## Caenorhabditis elegans TIL domain-containing protein (C10G8.4)

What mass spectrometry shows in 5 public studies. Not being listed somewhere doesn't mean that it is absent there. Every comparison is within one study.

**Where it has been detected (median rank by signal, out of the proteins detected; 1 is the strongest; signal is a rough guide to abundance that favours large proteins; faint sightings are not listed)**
* whole body	rank 990 of 4900 (2 studies, 330 to 1700)

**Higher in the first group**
* single whole adult Caenorhabditis elegans worms; adult day 10 vs adult day 1: quantified only in Day 10 (n=10)
* single whole adult Caenorhabditis elegans worms; adult day 5 vs adult day 1: quantified only in Day 5 (n=11)
* whole adult C. elegans worms; day 5 vs day 1 of adulthood, wild type: 1.8-fold (n=4)
* whole adult C. elegans worms; day 15 vs day 1 of adulthood, wild type: 5.5-fold (n=4)
* whole adult C. elegans worms; daf-2(e1370) vs wild type, both at day 15 of adulthood: 1.8-fold (n=4)

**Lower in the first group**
* soluble fraction of lysate from non-synchronized hsp-17 deletion Caenorhabditis elegans heated at 37 °C; added Sip1 vs no added chaperone: 1.7-fold (n=4)
* whole adult Caenorhabditis elegans worms fed E. coli HT115; ncl-1 RNAi vs control RNAi at adult day 6: 1.6-fold (n=5)